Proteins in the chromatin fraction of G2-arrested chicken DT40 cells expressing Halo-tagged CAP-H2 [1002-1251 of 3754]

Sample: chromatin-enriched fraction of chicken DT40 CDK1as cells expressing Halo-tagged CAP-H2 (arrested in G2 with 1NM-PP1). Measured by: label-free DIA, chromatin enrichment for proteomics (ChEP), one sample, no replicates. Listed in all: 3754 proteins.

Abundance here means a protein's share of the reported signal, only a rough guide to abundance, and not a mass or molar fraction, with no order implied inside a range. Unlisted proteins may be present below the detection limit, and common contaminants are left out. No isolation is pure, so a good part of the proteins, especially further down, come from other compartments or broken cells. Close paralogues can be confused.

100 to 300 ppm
A0A8V0XET2 Protein EMSY
A0A8V0XUB8 RNA-directed DNA polymerase
A0A8V0Z2L1 Small acidic protein-like domain-containing protein
ABCE1 ATP binding cassette subfamily E member 1
ABCF2 ATP binding cassette subfamily F member 2
ACTR5 Actin-related protein 5
ADNP Activity dependent neuroprotector homeobox
AHSA1 Activator of HSP90 ATPase activity 1
ALDOC Fructose-bisphosphate aldolase
ARHGDIA Rho GDP-dissociation inhibitor 1
AuroraB
BZW2 eIF5-mimic protein 1
C8orf59 Ribosomal biogenesis factor
C9orf78 Chromosome 9 open reading frame 78
CAND1 Cullin-associated NEDD8-dissociated protein 1
CCNB2 G2/mitotic-specific cyclin-B2
CDCA7L Cell division cycle associated 7 like
CHD2 DNA helicase
CIAPIN1 Anamorsin
CLASP1 Cytoplasmic linker associated protein 1
COPA Coatomer subunit alpha
CSTF1 Cleavage stimulation factor 50 kDa subunit
CTDSPL2 CTD small phosphatase-like protein 2
DIMT1 rRNA adenine N(6)-methyltransferase
DNAJA4 DnaJ heat shock protein family (Hsp40) member A4
DNAJC7 DnaJ heat shock protein family (Hsp40) member C7
DYNLL2 Dynein light chain LC8-type 2
EIF3A Eukaryotic translation initiation factor 3 subunit A
EMG1 EMG1, N1-specific pseudouridine methyltransferase
ENOPH1 Enolase-phosphatase E1
ETV3 ETS variant transcription factor 3
FAM192A Family with sequence similarity 192 member A
GAR1 H/ACA ribonucleoprotein complex subunit
GCLM GCS light chain
GCN1 GCN1 activator of EIF2AK4
JMJD6 Arginine demethylase and lysine hydroxylase
KDM5A [histone H3]-trimethyl-L-lysine(4) demethylase
KMT2C [histone H3]-lysine(4) N-methyltransferase
KPNA6 Importin subunit alpha
LOC107050662 Proteasome 26S subunit, non-ATPase 8
LOC107051250 Striatin 4
LOC426037 Histone H2B
LOC427439 Nipped-B protein
LRRC59 Leucine-rich repeat-containing protein 59
MACF1 Microtubule actin crosslinking factor 1
MBD2 Methyl-CpG-binding domain protein 2
MDH1 Malate dehydrogenase, cytoplasmic
MED20 Mediator of RNA polymerase II transcription subunit 20
MELK Maternal embryonic leucine zipper kinase
MIS18A Protein Mis18-alpha
MLH1 DNA mismatch repair protein MLH1
MTA3 Metastasis associated 1 family member 3
NCAPD2 Condensin complex subunit 1
NHERF1 Na(+)/H(+) exchange regulatory cofactor NHE-RF1
NOB1 RNA-binding protein NOB1
NSUN5 NOP2/Sun RNA methyltransferase 5
OSTF1 Osteoclast-stimulating factor 1
PGLS 6-phosphogluconolactonase
PLG Plasminogen
POLDIP3 DNA polymerase delta interacting protein 3
POLR1C DNA-directed RNA polymerases I and III subunit RPAC1
POM121C Uncharacterized protein
POP1 POP1 homolog, ribonuclease P/MRP subunit
PPP4R3A SMEK homolog 1
PRCC Proline rich mitotic checkpoint control factor
PRPS1L1 Ribose-phosphate pyrophosphokinase 1
PWP1 PWP1 homolog, endonuclein
RBPJ Recombination signal binding protein for immunoglobulin kappa J region
RESF1 Retroelement silencing factor 1
RPL21 60S ribosomal protein L21
RPL38 Large ribosomal subunit protein eL38
RPSA Small ribosomal subunit protein uS2
SAAL1 Serum amyloid A like 1
SEC61B Sec61 translocon beta subunit
SINHCAF SIN3-HDAC complex-associated factor
SKP1 S-phase kinase-associated protein 1
SMG6 Telomerase-binding protein EST1A
SP3 Transcription factor Sp3
SREK1 Splicing regulatory glutamic acid and lysine rich protein 1
SRSF5 Serine and arginine rich splicing factor 5
SUDS3 SDS3 homolog, SIN3A corepressor complex component
TEX30 Testis expressed 30
TFIP11 Tuftelin-interacting protein 11
TNPO3 Transportin 3
TRMT1L TRMT1-like protein
USP39 ubiquitinyl hydrolase 1
UTP3 UTP3 small subunit processome component
VPS4B vesicle-fusing ATPase
WDR18 WD repeat domain 18
WDR70 WD repeat-containing protein 70
YEATS2 YEATS domain containing 2

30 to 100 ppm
ADSS1 Adenylosuccinate synthetase isozyme 1
AIRC Multifunctional protein ADE2
ASH2L ASH2 like histone lysine methyltransferase complex subunit
ASPSCR1 ASPSCR1, UBX domain containing tether for SLC2A4
ATP2A2 Sarcoplasmic/endoplasmic reticulum calcium ATPase 2
BCAS2 Pre-mRNA-splicing factor SPF27
BIRC5 Baculoviral IAP repeat containing 5
C5H14orf4 Interferon regulatory factor 2 binding protein like
CAPZA1 F-actin-capping protein subunit alpha-1
CCDC59 Coiled-coil domain containing 59
CELF1 CUGBP Elav-like family member 1
CENPT Centromere protein T
CENPU Centromere protein U
CHD1 DNA helicase
CHD7 Chromodomain-helicase-DNA-binding protein 7
CHMP4B Charged multivesicular body protein 4b
CIT Citron Rho-interacting kinase
CLASP2 Cytoplasmic linker associated protein 2
CPSF4 Cleavage and polyadenylation specificity factor subunit 4
CSNK1A1 Casein kinase I isoform alpha
CTPS1 CTP synthase
CUL3 Cullin 3
DCPS m7GpppX diphosphatase
DHX35 RNA helicase
DOK2 Docking protein 2
DOK3 Docking protein 3
DUS2 Dihydrouridine synthase 2
EDF1 Endothelial differentiation-related factor 1 homolog
EIF3G Eukaryotic translation initiation factor 3 subunit G
EIF4B Eukaryotic translation initiation factor 4B
ELOB Elongin B
ENGASE mannosyl-glycoprotein endo-beta-N-acetylglucosaminidase
ERCC4 ERCC excision repair 4, endonuclease catalytic subunit
ESD S-formylglutathione hydrolase
ETFA Electron transfer flavoprotein subunit alpha
FADD Fas associated via death domain
FH Fumarate hydratase, mitochondrial
GALE UDP-glucose 4-epimerase
GATD3AL1 Putative glutamine amidotransferase like class 1 domain containing 3A-like1
GOLGB1 Golgin B1
GPALPP1 GPALPP motifs containing 1
GTF2E2 Transcription initiation factor IIE subunit beta
GTF2F2 General transcription factor IIF subunit 2
HADHB Trifunctional enzyme subunit beta, mitochondrial
HDAC2 Histone deacetylase 2
HDAC3 Histone deacetylase 3
HEATR3 HEAT repeat containing 3
HMBS hydroxymethylbilane synthase
HTATSF1 HIV-1 Tat specific factor 1
INPP5D phosphatidylinositol-3,4,5-trisphosphate 5-phosphatase
INTS3 Integrator complex subunit 3
IPO13 Importin-13
KANSL2 KAT8 regulatory NSL complex subunit 2
KAT6A Histone acetyltransferase
LDHA L-lactate dehydrogenase
LOC101748706 DNA helicase
LOC107050177 DR1 associated protein 1
LOC107055505 RBP2 ligase
LOC121106916 Death domain-associated protein 6
LOC419074 F-box/WD repeat-containing protein 7
LOC419429 Tyrosine-protein phosphatase non-receptor type
LOC424014 Methyltransferase type 11 domain-containing protein
LYPLA1 Acyl-protein thioesterase 1
MAPT Microtubule-associated protein
MECP2 Methyl-CpG binding protein 2
MED1 Mediator of RNA polymerase II transcription subunit 1
MED23 Mediator of RNA polymerase II transcription subunit 23
MED30 Mediator of RNA polymerase II transcription subunit 30
MIS18BP1 MIS18 binding protein 1
MTF2 Metal response element binding transcription factor 2
NELFB Negative elongation factor complex member B
NKAPL NFKB activating protein like
NMD3 60S ribosomal export protein NMD3
NOC3L Nucleolar complex protein 3 homolog
NOL7 Nucleolar protein 7
NR2C1 Nuclear receptor subfamily 2, group C, member 1
NUDCD1 NudC domain-containing protein 1
NUF2 NUF2, NDC80 kinetochore complex component
NUFIP1 NUFIP1, FMR1 interacting protein 1
NUP62 Nucleoporin 62
OIP5 Opa interacting protein 5
ORC2 Origin recognition complex subunit 2
PAPSS1 3'-phosphoadenosine 5'-phosphosulfate synthase 1
PARN Poly(A)-specific ribonuclease PARN
PBX4 PBX homeobox 4
PCID2 PCI domain-containing protein 2
PCM1 Pericentriolar material 1
PEF1 Peflin
PFKP ATP-dependent 6-phosphofructokinase
PHF12 PHD finger protein 12
PHF20L1 PHD finger protein 20-like protein 1
POLR1E RNA polymerase I subunit E
POLR3A DNA-directed RNA polymerase subunit
POLR3E RNA polymerase III subunit E
PPIH Peptidyl-prolyl cis-trans isomerase
PPP2CA Serine/threonine-protein phosphatase 2A catalytic subunit alpha isoform
PRMT5 Protein arginine N-methyltransferase 5
PSMA1 Proteasome subunit alpha type
PSMC5 26S proteasome regulatory subunit 8
PTPN2 Tyrosine-protein phosphatase non-receptor type
PUM1 Pumilio homolog 1
PUS3 Pseudouridine synthase 3
R3HCC1 R3H domain and coiled-coil containing 1
RAC1 Ras-related C3 botulinum toxin substrate 1
RAD54L RAD54-like (S. cerevisiae)
RAI1 Retinoic acid induced 1
RBMX2 RNA binding motif protein, X-linked 2
RECQL5 DNA helicase
REL Proto-oncogene c-Rel
RPL24 Large ribosomal subunit protein eL24
RPL34 Large ribosomal subunit protein eL34
RPL35 Large ribosomal subunit protein uL29
RPS15A Small ribosomal subunit protein uS8
RSRC2 Arginine/serine-rich coiled-coil protein 2
RUNX1 Runt-related transcription factor
SCAF11 SR-related CTD associated factor 11
SERBP1 SERPINE1 mRNA binding protein 1
SETD2 SET domain containing 2, histone lysine methyltransferase
SIK3 non-specific serine/threonine protein kinase
SKP2 S-phase kinase associated protein 2
SLC4A1AP Solute carrier family 4 member 1 adaptor protein
SLK non-specific serine/threonine protein kinase
SMARCD1 SWI/SNF related, matrix associated, actin dependent regulator of chromatin, subfamily d, member 1
SMC5 Structural maintenance of chromosomes protein 5
SMPD4 Sphingomyelin phosphodiesterase 4
SNIP1 Smad nuclear interacting protein 1
SPAG5 Sperm-associated antigen 5
SRGAP1 SLIT-ROBO Rho GTPase activating protein 1
SSU72 RNA polymerase II subunit A C-terminal domain phosphatase SSU72
STAT3 Signal transducer and activator of transcription 3
STMN1 Stathmin
STRN3 Striatin 3
SUGP1 SURP and G-patch domain containing 1
SUN1 Sad1 and UNC84 domain containing 1
TACC3 Transforming acidic coiled-coil containing protein 3
TAF1 Transcription initiation factor TFIID subunit
TALDO1 Transaldolase
TMCO7 Transport and golgi organization 6 homolog
TMEM223 Ribonuclease H2 subunit C
TOMM34 Mitochondrial import receptor subunit TOM34
TP53BP1 Tumor protein p53 binding protein 1
TRIP13 Pachytene checkpoint protein 2 homolog
TUBG1 Tubulin gamma chain
TWISTNB DNA-directed RNA polymerase subunit
TXN Thioredoxin
UBE2N Ubiquitin conjugating enzyme E2 N
UBQLN4 Ubiquilin 4
UNC45A Unc-45 myosin chaperone A
UNG Uracil-DNA glycosylase
URB2 URB2 ribosome biogenesis homolog
USF1 Upstream stimulatory factor 1
USP15 Ubiquitin carboxyl-terminal hydrolase 15
USP48 Ubiquitin carboxyl-terminal hydrolase 48
VPS45 Vacuolar protein sorting 45 homolog
WDR1 WD repeat-containing protein 1
XPA XPA, DNA damage recognition and repair factor
ZMYND11 Zinc finger MYND-type containing 11
ZNF451 Zinc finger protein 451
ZNF76 Zinc finger protein 76